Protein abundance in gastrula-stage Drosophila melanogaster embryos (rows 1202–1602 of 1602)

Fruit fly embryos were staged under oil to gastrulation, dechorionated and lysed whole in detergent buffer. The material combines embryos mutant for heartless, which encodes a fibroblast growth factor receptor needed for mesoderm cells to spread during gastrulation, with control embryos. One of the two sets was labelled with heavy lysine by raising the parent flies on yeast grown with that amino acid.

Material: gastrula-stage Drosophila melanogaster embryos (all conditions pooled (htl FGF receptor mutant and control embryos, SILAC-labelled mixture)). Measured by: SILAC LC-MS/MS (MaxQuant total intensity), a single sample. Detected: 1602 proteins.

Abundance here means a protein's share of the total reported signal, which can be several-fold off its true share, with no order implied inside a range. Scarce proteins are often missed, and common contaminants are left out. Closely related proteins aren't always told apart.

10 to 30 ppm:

| gene | protein id | protein name |
| --- | --- | --- |
| Acox57D-d | Q9W2G8 | Acyl-coenzyme A oxidase |
| AIMP3 | Q8MKK1 | AaRS-interacting multifunctional protein 3 |
| amls | Q7K0S5 | UBX domain-containing protein 6 |
| AMPdeam | Q9VY76 | AMP deaminase |
| anon-WO0140519.201 | Q7K4G8 | LD40944p |
| Arc1 | Q7K1U0 | Activity-regulated cytoskeleton associated protein 1 |
| atms | Q9VN55 | RNA polymerase II-associated factor 1 homolog |
| ATP6AP2 | Q9VHG4 | ATPase H(+)-transporting accessory protein 2 |
| Bdbt | Q9VDE4 | Protein Bride of doubletime |
| bel | Q9VHP0 | ATP-dependent RNA helicase bel |
| BEST:LD29996 | Q9VNA3 | GH21273p |
| boca | Q8T9B6 | LDLR chaperone boca |
| cana | Q9NCF9 | Mitotic kinesin-like motor protein CENP-ana |
| Cap-G | Q95RK9 | LD22256p |
| CBP | Q7KVU4 | Sarcoplasmic calcium-binding protein, isoform B |
| CG12676-RA | B3DN60 | LP04739p |
| CG1307 | O97067 | Probable peptidyl-tRNA hydrolase 2 |
| CG13601 | Q9VCG3 | Putative OPA3-like protein CG13603 |
| CG30182 | Q4V3Z6 | GEO02130p1 |
| CG3523-RA | B6IDT3 | Fatty acid synthase |
| CG5181 | Q9VM17 | SOSS complex subunit B homolog |
| CG6073 | Q9VBG6 | Protein HGH1 homolog |
| Ciao1 | Q7K1Y4 | Probable cytosolic iron-sulfur protein assembly protein Ciao1 |
| Ciz1 | Q7KMK8 | BcDNA.GH07921 |
| CLIP-190 | Q9VJE5 | Restin homolog |
| comt | P46461 | Vesicle-fusing ATPase 1 |
| cpa | Q9W2N0 | F-actin-capping protein subunit alpha |
| cpb | P48603 | F-actin-capping protein subunit beta |
| CSN7 | Q9V4S8 | COP9 signalosome complex subunit 7 |
| CSN8 | Q7KTH8 | COP9 signalosome complex subunit 8 |
| Cul2 | Q9V9R2 | Cullin-2 |
| Dmel\CG2246 | A0A0B4KHW7 | Uncharacterized protein, isoform P |
| Dmel\CG2608 | Q9VIL2 | LD19544p |
| Dmel\CG3663 | Q9W127 | Isochorismatase domain-containing protein 1 |
| Dmel\CG4594 | Q9VL67 | Enoyl-CoA delta isomerase 1, mitochondrial |
| Dmel\CG8545 | A1Z909 | LD11307p |
| Dmel\CG9752 | Q9W2I2 | Queuosine 5'-phosphate N-glycosylase/hydrolase |
| Dnaaf5 | Q8INF7 | Dynein axonemal assembly factor 5 |
| ebi | Q95RJ9 | F-box-like/WD repeat-containing protein ebi |
| EloB | O44226 | Elongin-B |
| EndoU | Q9VF14 | Uridylate-specific endoribonuclease EndoU |
| FLASH | Q7K0L8 | FLICE-associated huge protein, isoform A |
| GCC88 | Q9VGR1 | GRIP and coiled-coil domain containing 88 kDa |
| Gclc | Q9W3K5 | Glutamate--cysteine ligase |
| Gem3 | Q9V3C4 | RNA helicase |
| hpo | Q8T0S6 | Serine/threonine-protein kinase hippo |
| Hrd3 | Q9V415 | HMG-coA reductase degradation 3, isoform A |
| Hsc70-2 | P11146 | Heat shock 70 kDa protein cognate 2 |
| indra | Q8IRH5 | Zinc finger protein indra |
| jar | Q01989 | Myosin heavy chain 95F |
| Klp3A | Q9XZ29 | EG:BACR25B3.9 protein |
| kst | Q9VZQ3 | Karst, isoform A |
| Lamtor5 | O96824 | Late endosomal/lysosomal adaptor and MAPK and MTOR activator 5 |
| Lon | Q7KUT2 | Lon protease homolog, mitochondrial |
| MESR6 | Q9VVW6 | LD22716p |
| mRpL38 | Q9VY48 | Large ribosomal subunit protein mL38 |
| mRpS18C | Q9VA81 | GEO10172p1 |
| mRpS35 | Q9VZX6 | LD06441p |
| msi | A0A0B4KGY9 | Musashi, isoform H |
| Mtx2 | Q9VW58 | LD33138p |
| Nca | P42325 | Neurocalcin homolog |
| Ndf | Q8T079 | Cytokine-like nuclear factor N-PAC |
| Nipped-B | Q7PLI2 | Nipped-B protein |
| nito | Q7KMJ6 | RNA-binding protein spenito |
| NLaz | Q9NAZ4 | Apolipoprotein D |
| Nse1 | Q9VMA0 | Non-structural maintenance of chromosomes element 1 homolog |
| Nsun2 | Q9W4M9 | tRNA (cytosine(34)-C(5))-methyltransferase |
| Nubp1 | Q9VJI9 | Cytosolic Fe-S cluster assembly factor Nubp1 homolog |
| Nup107 | Q9V466 | Nuclear pore complex protein Nup107 |
| O-fut1 | Q9V6X7 | GDP-fucose protein O-fucosyltransferase 1 |
| Ostm1 | Q95SH7 | GH26007p |
| Otud6 | Q9VUN9 | ubiquitinyl hydrolase 1 |
| p115 | Q9W3N6 | General vesicular transport factor p115 |
| pea | A1Z9L3 | ATP-dependent RNA helicase DHX8 |
| Pgm2a | A1Z7P1 | Phosphoglucomutase 2a |
| PI31 | Q9V637 | Proteasome inhibitor PI31 subunit |
| PolA2 | Q9VB62 | DNA polymerase alpha subunit B |
| Polr2C | O97183 | DNA-directed RNA polymerase II subunit RPB3 |
| Polr2M | Q9VDY6 | RNA polymerase II subunit M |
| Rac1 | P40792 | Ras-related protein Rac1 |
| rod | Q9V9W7 | Rough deal |
| RpLP0-like | Q7K1Q7 | Ribosome assembly factor mrt4 |
| Rrp5 | Q9VC94 | rRNA biogenesis protein RRP5 |
| Sbds | Q9VRY5 | Ribosome maturation protein SBDS |
| Sccpdh1 | Q9VN86 | AT14148p |
| Sec31 | Q5U0U9 | Protein transport protein Sec31A |
| Sec61beta | Q7JZN0 | Protein transport protein Sec61 subunit beta |
| Sf3b3 | Q9W0M7 | Splicing factor 3B subunit 3 |
| shot | A1Z9J3 | Short stop, isoform H |
| snf | P43332 | U1 small nuclear ribonucleoprotein A |
| SP1029 | Q9NH67 | Aminopeptidase |
| Spn27A | Q9V3N1 | Serine protease inhibitor 27A |
| spoon | Q9W4C4 | GM14014p |
| Srp14 | Q9VDL0 | Signal recognition particle 14 kDa protein |
| Srrm234 | Q960C4 | SD07741p |
| Strip | Q9VZQ9 | AT20596p |
| sxc | Q7KJA9 | UDP-N-acetylglucosamine--peptide N-acetylglucosaminyltransferase 110 kDa subunit |
| Targ1 | Q9VP69 | ADP-ribose glycohydrolase OARD1 |
| Tbcd | Q7KN66 | Tubulin-specific chaperone D |
| TepII | A0ZWT4 | CD109 antigen |
| Tim13 | Q0E8V7 |  |
| Torsin | O77277 | Torsin-like protein |
| Trmt2a | Q9VVV7 | tRNA (uracil(54)-C(5))-methyltransferase |
| TSG101 | Q9VVA7 | Tumor suppressor protein 101 |
| UbcE2M | Q9VSF3 | Nedd8-conjugating enzyme UbcE2M |
| Ufd1 | Q9VTF9 | Ubiquitin fusion degradation protein 1 homolog |
| Upf1 | Q9VYS3 | Regulator of nonsense transcripts 1 homolog |
| Usp16-45 | Q9W4C3 | Ubiquitin carboxyl-terminal hydrolase 16/45 |
| VhaAC45 | Q7JR49 | V-type proton ATPase subunit S1 |
| VhaSFD | Q9V3J1 | V-type proton ATPase subunit H |
| Vps2 | Q8SXB1 | GH16325p |
| Vps20 | Q9W236 | Vacuolar protein sorting 20, isoform A |
| woc | A0A0B4KI43 | Without children, isoform D |
| zda | Q7K3D4 | peptidylprolyl isomerase |

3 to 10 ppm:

| symbol | accession | protein |
| --- | --- | --- |
| Acc | Q7JV23 | Acetyl-CoA carboxylase, isoform B |
| AIF | Q9VQ79 | Putative apoptosis-inducing factor 1, mitochondrial |
| akirin | Q9VS59 | Akirin |
| AlaRS-m | Q9VRJ1 | Alanine--tRNA ligase, mitochondrial |
| alpha-Man-Ia | P53624 | Mannosyl-oligosaccharide alpha-1,2-mannosidase IA |
| Amph | A0A0B4KEW6 | Amphiphysin, isoform B |
| anon-WO0172774.24 | Q9Y114 | UBX domain-containing protein 4 |
| AP-1mu | O62531 | Adaptor protein complex 1, mu subunit |
| AP-2alpha | P91926 | AP-2 complex subunit alpha |
| Arf4 | P40945 | ADP ribosylation factor 4 |
| ArfGAP1 | Q9VTX5 | ADP-ribosylation factor GTPase-activating protein 1 |
| Arpc3A | Q9VF28 | Actin-related protein 2/3 complex subunit 3 |
| Art8 | Q8SX32 | type I protein arginine methyltransferase |
| BAG2 | Q9VUQ1 | RE70822p |
| bai | Q8SXY6 | Transmembrane emp24 domain-containing protein bai |
| barc | Q7K204 | 17S U2 SnRNP complex component HTATSF1 |
| barr | Q9VIP9 | Condensin complex subunit 2 |
| BcDNA:RE30346 | Q9VCD9 | Uncharacterized protein, isoform C |
| beta-Spec | Q00963 | Spectrin beta chain |
| brm | P25439 | ATP-dependent helicase brm |
| Bruce | A0A0B4KH36 | Dual E2 ubiquitin-conjugating enzyme/E3 ubiquitin-protein ligase BIRC6 |
| casp | A0A0B4LFH2 | Caspar, isoform C |
| Cchl | Q9VD55 | Holocytochrome c-type synthase |
| Cdc16 | Q9VCN6 | Cell division cycle 16 |
| Cen | Q9VIK6 | Centrocortin, isoform A |
| CG10057 | Q9VBX4 | LD36051p |
| CG10628 | Q9I7M2 | GTP-binding protein 10 homolog |
| cg11777 | Q8MKJ6 | Peptidyl-prolyl cis-trans isomerase |
| cg12129 | Q7JW66 | LD21545p |
| CG12134 | Q7JRI4 | WD repeat-containing protein 89 |
| CG12159-RA | D3DN02 | AT18824p |
| CG13690 | Q9VPP5 | Ribonuclease H2 subunit A |
| CG18499 | Q9VKQ0 | Uncharacterized protein, isoform A |
| CG2077 | Q9VZW4 | Uncharacterized protein |
| CG3430 | Q9VM60 | Mini-chromosome maintenance complex-binding protein |
| CG3847 | Q8SXF3 | RH38929p |
| CG4622 | Q2PE14 | Zinc finger CCHC domain-containing protein 8 homolog |
| CG4638 | Q95TH3 | Elongation factor-like 1 |
| CG6227 | C5I7D5 | Probable ATP-dependent RNA helicase DDX46 |
| CG6724 | Q9VKQ3 | Ribosome biogenesis protein WDR12 homolog |
| CG7483 | Q9VHS8 | Eukaryotic initiation factor 4A-III |
| CG7627 | Q8T9B4 | SD08921p |
| CG9132 | Q9VXB0 | NECAP-like protein CG9132 |
| Chchd3 | Q9VA18 | Coiled-coil-helix-coiled-coil-helix domain containing 3 |
| CHMP2B | Q9VRJ5 | Charged multivesicular body protein 2b |
| Clic | Q9VY78 | Chloride intracellular channel Clic |
| ClpX | Q960M5 | LD45279p |
| Cnot4 | Q8IPB9 | CCR4-NOT transcription complex subunit 4 |
| coil | A1Z7A8 | Coilin |
| CoRest | Q59E36 | REST corepressor |
| Creld | M9PDP6 | Cysteine rich with EGF like domains, isoform B |
| Ctl1 | Q9VZE7 | Choline transporter-like 1 |
| CycA | P14785 | G2/mitotic-specific cyclin-A |
| cyp33 | Q9V3G3 | Peptidyl-prolyl cis-trans isomerase E |
| cyri | Q7K1H0 | GH09096p |
| Dcr-2 | A0A0B4LFK8 | ribonuclease III |
| Det | Q9VEM2 | Deterin |
| dgt3 | Q9W2P0 | Augmin complex subunit dgt3 |
| DIP1 | Q86LT0 | DIP1-d splice isoform |
| Dmel\CG10237 | Q9I7M3 | Uncharacterized protein, isoform A |
| Dmel\CG11151 | Q9VY92 | GEO07753p1 |
| Dmel\CG11788 | Q4V3Z5 | Sister chromatid cohesion protein DCC1 |
| Dmel\CG11964 | Q9VHJ7 | LD41978p |
| Dmel\CG12106 | Q9I7W2 | COMM domain-containing protein 3 |
| Dmel\CG12121 | Q9W366 | RE59932p |
| Dmel\CG12848 | Q9W114 | IP05433p |
| Dmel\CG13097 | Q9VLK1 | U3 small nucleolar ribonucleoprotein protein MPP10 |
| Dmel\CG13850 | Q9VD14 | GH07286p |
| Dmel\CG17260 | Q9VQL2 | LD44813p |
| Dmel\CG1983 | Q9VA97 | Pyridoxal phosphate homeostasis protein |
| Dmel\CG34417 | X2JIN0 | Uncharacterized protein, isoform W |
| Dmel\CG41099 | Q7PLP4 | Uncharacterized protein, isoform B |
| Dmel\CG43346 | M9NEW0 | LD39232p2 |
| Dmel\CG5554 | Q9W1I7 | Thioredoxin-related transmembrane protein 1 |
| Dmel\CG5568 | Q9VRQ4 | LD47944p |
| Dmel\CG6937 | Q9VCY1 | RRM domain-containing protein |
| Dmel\CG7322 | Q9VWP2 | RH57257p |
| Dmel\CG7878 | Q7K4L8 | RNA helicase |
| Dmel\CG8003 | Q9VTB0 | LD35289p |
| Dmel\CG8132 | Q9VHE4 | omega-amidase |
| Dna2 | Q86D36 | DNA replication ATP-dependent helicase/nuclease |
| Dph5 | Q8IN02 | diphthine methyl ester synthase |
| Dys | Q9VDW6 | Dystrophin, isoforms A/C/F/G/H |
| e(y)2 | Q9VYX1 | Enhancer of yellow 2 transcription factor |
| EG:8D8.4 | O46307 | EG:8D8.4 protein |
| egg | Q32KD2 | Histone-lysine N-methyltransferase eggless |
| egl | P92030 | Egalitarian |
| eIF2Balpha | Q9GQ89 | Translation initiation factor eIF2B subunit alpha |
| Elp1 | Q9VGK7 | Elongator complex protein 1 |
| EMC4 | Q9VNQ3 | ER membrane protein complex subunit 4 |
| ergic53 | Q9V3A8 | Ergic53, isoform A |
| FBgn 32261 | Q9VKU3 | Large ribosomal subunit protein mL62 |
| Fdx1 | P37193 | Adrenodoxin-like protein 1, mitochondrial |
| flw | P48462 | Serine/threonine-protein phosphatase beta isoform |
| GAPsec | Q9VSM8 | TBC1 domain family member 13 |
| Gclm | Q9VCW6 | GCS light chain |
| GCS1 | Q9VZ04 | Mannosyl-oligosaccharide glucosidase |
| gish | Q9VEX2 | non-specific serine/threonine protein kinase |
| Gle1 | Q9V4W1 | mRNA export factor Gle1 |
| GM130 | Q9NFP0 | Putative GM130 protein |
| GstD3 | Q9VG97 | Inactive glutathione S-transferase D3 |
| HBS1 | Q9W074 | Protein HBS1 |
| HDAC6 | M9NEH6 | Histone deacetylase 6, isoform F |
| heph | Q7KES3 | Hephaestus |
| Hip1 | B5A7B5 | Huntingtin interacting protein 1 delta ANTH |
| Hpr1 | Q9VNI8 | Hpr1 |
| HUWE1 | X2JF83 | HECT-type E3 ubiquitin transferase |
| insv | Q8SYK5 | Protein insensitive |
| Ipk2 | Q9VPR6 | Kinase |
| Irp-1A | Q9VCV4 | Cytoplasmic aconitate hydratase |
| Kdm5 | Q9VMJ7 | Lysine-specific demethylase 5 |
| kuk | Q8SX89 | Kugelkern, isoform A |
| l(2)gl | P08111 | Lethal(2) giant larvae protein |
| l(3)neo43 | Q9VF98 | Cytochrome c oxidase assembly protein COX16 homolog, mitochondrial |
| lola | Q867Z4 | Longitudinals lacking protein, isoforms F/I/K/T |
| Lsm12a | Q9VYR0 | LSM12 homolog A |
| mbo | Q9GYU8 | Nuclear pore complex protein Nup88 |
| MED10 | Q9GYU7 | Mediator of RNA polymerase II transcription subunit 10 |
| MED23 | Q9W1X7 | Mediator of RNA polymerase II transcription subunit 23 |
| Men-b | Q9U1J0 | Malic enzyme |
| Mia40 | Q9VAA6 | GEO12235p1 |
| MRP | Q8T9C5 | ABC-type glutathione-S-conjugate transporter |
| mRpL3 | Q9VXQ0 | Large ribosomal subunit protein uL3m |
| mRpL44 | Q9VNC1 | Large ribosomal subunit protein mL44 |
| mRpS6 | Q9VZD5 | Small ribosomal subunit protein bS6m |
| msd1 | Q9W0G7 | Augmin complex subunit msd1 |
| msn | Q7KV89 | Mitogen-activated protein kinase kinase kinase kinase |
| MTA1-like | Q9VNF7 | Metastasis-associated protein MTA3 |
| Mtmr6 | Q7KK51 | phosphatidylinositol-3,5-bisphosphate 3-phosphatase |
| mTor | Q9VK45 | Serine/threonine-protein kinase mTor |
| Mtr4 | Q9Y134 | RNA helicase |
| mtRNApol | Q9VPW4 | DNA-directed RNA polymerase |
| Naxe | Q9W2Y3 | NAD(P)H-hydrate epimerase |
| ncd | P20480 | Protein claret segregational |
| ND-B14.5B | Q9VQM2 | NADH dehydrogenase [ubiquinone] 1 subunit C2 |
| ND-SGDH | Q9VTU2 | NADH dehydrogenase [ubiquinone] 1 beta subcomplex subunit 5, mitochondrial |
| ndl | P98159 | Serine protease ndl |
| NdufAF4 | Q9VH39 | NADH dehydrogenase [ubiquinone] 1 alpha subcomplex assembly factor 4 |
| nesd | Q9VIP0 | Protein nessun dorma |
| nrv1 | Q24046 | Sodium/potassium-transporting ATPase subunit beta-1 |
| nst | Q9VTZ4 | Phosphoacetylglucosamine mutase |
| Nup133 | Q9VCW3 | Nuclear pore complex protein Nup133 |
| Nup153 | Q9VXE6 | Nuclear pore complex protein Nup153 |
| Nup205 | Q8IQV9 | Nuclear pore complex protein Nup205 |
| Nup98-96 | Q9VCH5 | Nuclear pore complex protein Nup98-Nup96 |
| Orc6 | Q9Y1B2 | Origin recognition complex subunit 6 |
| ORY | Q5LJN3 | Occludin-Related Y |
| Ostgamma | Q8SY53 | GH11935p |
| PAPLA1 | M9MRD9 | Phosphatidic acid phospholipase A1, isoform B |
| par-6 | O97111 | LD29223p |
| Parp | P35875 | Poly [ADP-ribose] polymerase |
| Patj | Q9NB04 | Patj homolog |
| pav | O62528 | Kinesin-like protein |
| Pdcd4 | Q9VY91 | Programmed cell death protein 4 |
| pds5 | A1Z8S6 | Precocious dissociation of sisters 5, isoform A |
| Pgls | Q9VZ64 | Probable 6-phosphogluconolactonase |
| PIG-S | Q9VC10 | Phosphatidylinositol glycan anchor biosynthesis class S |
| Pitslre | Q9VPC0 | Serine/threonine-protein kinase PITSLRE |
| pod1 | Q9W3W1 | Coronin |
| pol | Q967T2 | RNA-directed DNA polymerase |
| polybromo | Q9VC36 | Polybromo |
| Prp40 | Q9VQK5 | LD24714p |
| Prp6 | Q9VVU6 | Pre-mRNA-processing factor 6 |
| pum | A0A0B4KFX7 | Maternal protein pumilio |
| Rab35 | Q95RH7 | LD28840p |
| Rab4 | Q7KY04 | small monomeric GTPase |
| RagC-D | Q7K519 | GH16429p |
| Ranbp16 | Q9GQN0 | Ran-binding protein 16 |
| RecQ4 | Q9NH11 | DNA 3'-5' helicase |
| ReepA | Q7JRH2 | Receptor expression-enhancing protein |
| ref(2)P | P14199 | Protein ref(2)P |
| retn | Q24573 | Protein dead ringer |
| Rme-8 | A0A0B4LFW6 | Receptor mediated endocytosis 8, isoform B |
| RNaseZ | Q8MKW7 | Ribonuclease Z, mitochondrial |
| RpI1 | P91875 | DNA-directed RNA polymerase I subunit RPA1 |
| Rrp1 | P27864 | Recombination repair protein 1 |
| Rrp40 | Q8IPX7 | Exosome complex component RRP40 |
| rumi | Q8T045 | O-glucosyltransferase rumi |
| Saf-B | Q8IMV6 | Scaffold attachment factor B, isoform B |
| Sccpdh2 | Q9VG81 | RH49330p |
| scf | Q8IRH7 | Supercoiling factor variant B |
| Sec61gamma/SEC61G1 | Q9VWE9 | Protein transport protein Sec61 gamma-2 subunit |
| Sf3b6 | Q9VRV7 | Splicing factor 3B subunit 6 |
| Sfmbt | Q9VK33 | Polycomb protein Sfmbt |
| Sfxn1-3 | Q9VN13 | Sideroflexin-1-3 |
| SH3PX1 | Q9NCC3 | Sorting nexin |
| Slh | Q24179 | Protein sly1 homolog |
| sls | Q9I7U4 | Titin |
| SNF4Agamma | Q8I0A1 | LD30628p |
| snRNP-U1-70K | P17133 | U1 small nuclear ribonucleoprotein 70 kDa |
| Sod3 | Q7JR71 | Extracellular superoxide dismutase [Cu-Zn] |
| sordd1 | Q9VXP1 | RING-type E3 ubiquitin transferase |
| spidey | Q9W3N1 | RH59310p |
| Sply | Q9V7Y2 | Sphingosine-1-phosphate lyase |
| Spn88Ea | Q9VFC2 | Serine protease inhibitor 88Ea |
| SpnE | L0CRR9 | Probable ATP-dependent RNA helicase spindle-E |
| Srp54 | Q9VL71 | LD29830p |
| SsRbeta | Q9VUZ0 | Translocon-associated protein subunit beta |
| stc | P40798 | Protein shuttle craft |
| Taf6 | P49847 | Transcription initiation factor TFIID subunit 6 |
| Tango1 | Q9VMA7 | Transport and Golgi organization protein 1 |
| Tbcc | Q95TP0 | LD34582p |
| Tdrd3 | Q9VUH8 | Survival of motor neuron-related-splicing factor 30 |
| tho2 | Q9VQ76 | THO complex subunit 2 |
| Tim9b | Q9Y0V3 | Mitochondrial import inner membrane translocase subunit Tim10B |
| Tina-1 | Q9W0Y1 | Troponin C-akin-1 protein |
| Tnpo | Q9VRV8 | Transportin-1 |
| Trax-RB | D0IQD7 | AT12926p |
| Trmt61 | Q9VBH7 | tRNA (adenine(58)-N(1))-methyltransferase catalytic subunit TRMT61A |
| TrpRS-m | Q8SZU2 | tryptophan--tRNA ligase |
| Tsp42Ee | Q8SY17 | Tetraspanin |
| tst | Q9VCH8 | LD23303p |
| Ubc2 | P52485 | Ubiquitin-conjugating enzyme E2-24 kDa |
| Ube4B | Q8T3I1 | Ubiquitin conjugation factor E4 B |
| Ubr1 | Q9VX91 | E3 ubiquitin-protein ligase UBR1 |
| Ufl1 | Q9VI55 | E3 UFM1-protein ligase 1 homolog |
| Uqcc1 | Q9VRZ7 | Ubiquinol-cytochrome c reductase complex assembly factor 1 |
| Use1 | Q9VSU7 | Vesicle transport protein USE1 |
| vlc | A1Z6H4 | RE52822p |
| wac | Q9W0S8 | Augmin complex subunit wac |
| yata | Q9VAH7 | N-terminal kinase-like protein |
| yl | P98163 | Vitellogenin receptor Yl |

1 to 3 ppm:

| gene | accession | description |
| --- | --- | --- |
| Abp1 | Q9VU84 | Drebrin-like protein |
| Alsin2 | Q9VVI1 | Putative RNA-binding protein Alsin2 |
| asp | B6UW51 | Protein abnormal spindle |
| Bet5 | Q9VA95 | Trafficking protein particle complex subunit |
| BRWD3 | Q9VC96 | BRWD3 |
| CG11180 | Q8MSC9 | LD10524p |
| CG5235 | Q9VUY0 | MOXD1 homolog 1 |
| Chro | Q8T9D1 | SD06626p |
| Cpsf160 | Q9V726 | Cleavage and polyadenylation specificity factor subunit 1 |
| Crag | Q9W3D3 | DENN domain-containing protein Crag |
| csul | Q9U6Y9 | Protein arginine N-methyltransferase 5 |
| CT9987 | Q9W0J9 | GH07301p |
| Cyfip | Q9VF87 | Cytoplasmic FMR1-interacting protein |
| dgt2 | Q9VKD6 | Augmin complex subunit dgt2 |
| Dmel\CG10139 | A0A0B4LFE1 | Uncharacterized protein, isoform B |
| Dmel\CG11839 | Q9VBY5 | ZNF380 coiled-coil domain-containing protein |
| Dmel\CG15019 | Q9VZC8 | GEO12024p1 |
| Dmel\CG32109 | Q9VU04 | RE60105p |
| Dmel\CG42376 | B7Z107 | GH09380p1 |
| Dmel\CG8064 | Q9VE98 | GH01043p |
| Dmel\CG8892 | Q7K4I5 | UBX domain-containing protein 7 |
| E(bx) | Q9W0T1 | Nucleosome-remodeling factor subunit NURF301 |
| e(r) | Q24337 | Protein enhancer of rudimentary |
| Epg5 | Q9VE34 | Ectopic P granules protein 5 homolog |
| Golgin245 | Q9W1R3 | Golgin-245 |
| Grip91 | Q9XYP8 | Gamma-tubulin complex component 3 |
| IntS3 | Q7PLS8 | Integrator complex subunit 3 |
| lap | Q9VI75 | Phosphatidylinositol-binding clathrin assembly protein LAP |
| LqfR | I6QP77 | LqfR-L |
| Lrpprc2 | Q9W592 | EG:BACN32G11.3 protein |
| ND-ASHI | Q9W3X7 | NADH dehydrogenase [ubiquinone] 1 beta subcomplex subunit 8, mitochondrial |
| Noc1 | Q9VTE6 | Nucleolar complex protein 1 |
| Ns1 | Q8MT06 | Guanine nucleotide-binding protein-like 3 homolog |
| Pih1D1 | Q9VK57 | PIH1 domain-containing protein 1 |
| PolE1 | Q9VCN1 | DNA polymerase epsilon catalytic subunit 1 |
| RanBPM | Q4Z8K6 | Ran-binding proteins 9/10 homolog |
| rb | Q7YU20 | AP-3 complex subunit beta |
| Rheb | Q9VND8 | GTP-binding protein Rheb homolog |
| rok | X2JE40 | Rho-associated protein kinase |
| salsa | Q8MSA2 | RNA helicase aquarius |
| scny | Q9VRP5 | Ubiquitin carboxyl-terminal hydrolase 36 |
| SLIRP1 | Q0KHQ1 | GEO13361p1 |
| Slmap | Q9W5R5 | Sarcolemmal membrane-associated protein |
| Snp | Q95RQ4 | 3'-5' exonuclease Snipper |
| Snx3 | Q9VG51 | Sorting nexin-3 |
| Spf30 | Q95RI7 | Survival of motor neuron-related-splicing factor 30 |
| Stim | P83094 | Stromal interaction molecule homolog |
| sun | Q9VXN2 | Protein stunted |
| Timmdc1 | P81928 | Complex I assembly factor TIMMDC1, mitochondrial |
| Tom20 | Q95RF6 | LD34461p |
| Trf2 | M9PHD8 | TATA box-binding protein-like 1 |
| uri | Q9W148 | Unconventional prefoldin RPB5 interactor-like protein |
| VhaAC39-1 | Q9W4P5 | V-type proton ATPase subunit d 1 |
| Vps13 | A1Z713 | Intermembrane lipid transfer protein Vps13 |
| wus | Q9VX95 | DnaJ homolog subfamily C member 22 |

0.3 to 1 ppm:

| symbol | accession | protein name |
| --- | --- | --- |
| Cad87A | Q9VGG5 | Cadherin-87A |
| Caf1-180-RB | B8A415 | RE47545p |
| CG5021 | Q8IQC1 | Uncharacterized Golgi apparatus membrane protein-like protein CG5021 |
| MED1 | Q9VP05 | Mediator of RNA polymerase II transcription subunit 1 |
| nec | Q6V6U1 | Spn43Ac |
| pcm | Q9VWI1 | 5-3 exoribonuclease 1 |
| Sdhaf3 | Q8SZ16 | Succinate dehydrogenase assembly factor 3, mitochondrial |
| SMC5 | Q9VP12 | Structural maintenance of chromosomes protein 5 |
| SPoCk | Q9VNR2 | Calcium-transporting ATPase |
| Tbc1d15-17 | Q9VPL5 | TBC1 domain family member 15 |